# BUB3 Bub3p in Candida albicans

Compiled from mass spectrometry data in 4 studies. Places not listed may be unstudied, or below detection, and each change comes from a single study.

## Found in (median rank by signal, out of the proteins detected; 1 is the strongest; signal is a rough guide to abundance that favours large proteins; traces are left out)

* cultured cells  rank 1800 of 3600 (3 studies, 1500 to 2000)
* bone marrow-derived macrophages (Mus musculus with Candida albicans)  rank 5200 of 9300 (1 study)

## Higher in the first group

* Lee medium vs YNB minimal medium — Candida albicans SC5314 cells — 2.8x (n=4)
* Spider medium vs YNB minimal medium — Candida albicans SC5314 cells — 2.1x (n=4)